**Clostridioides difficile murF (UDP-N-acetylmuramoyl-tripeptide--D-alanyl-D-alanine ligase) [Q182Y9]**

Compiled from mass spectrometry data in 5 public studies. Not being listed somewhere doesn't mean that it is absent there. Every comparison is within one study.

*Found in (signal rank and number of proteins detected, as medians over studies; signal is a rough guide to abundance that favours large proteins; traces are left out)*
• cultured cells (Clostridioides difficile with Agathobacter rectalis); no. 380 of 1700 (1 study)
• spores; no. 370 of 1100 (1 study)
• cultured cells; no. 500 of 1600 (3 studies, 390 to 500)

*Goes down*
• spores of Clostridioides difficile 630 vs vegetative cells of Clostridioides difficile 630 grown in culture; spores vs vegetative cells: 1.7x (n=3)